# Cdc26 – Anaphase-promoting complex subunit CDC26, Rattus norvegicus

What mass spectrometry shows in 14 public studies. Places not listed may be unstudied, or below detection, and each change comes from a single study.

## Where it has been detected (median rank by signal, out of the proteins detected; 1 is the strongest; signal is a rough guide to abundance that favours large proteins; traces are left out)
* spleen [#1700 of 2600 (1 study)]
* PC12 cells [#2200 of 3900 (1 study)]
* primitive heart tube [#3200 of 7100 (1 study)]
* heart primordium [#3400 of 7200 (1 study)]
* bone marrow mesenchymal stromal cells [#3500 of 7300 (1 study)]
* hippocampus [#3500 of 6800 (4 studies, 3200 to 3900)]
* neurointermediate lobe of pituitary [#4000 of 7400 (2 studies, 3800 to 4200)]
* cortical neurons [#3200 of 4700 (1 study)]
* cerebellum molecular layer [#3600 of 5100 (1 study)]
* kidney [#4600 of 7600 (2 studies, 4200 to 5000)]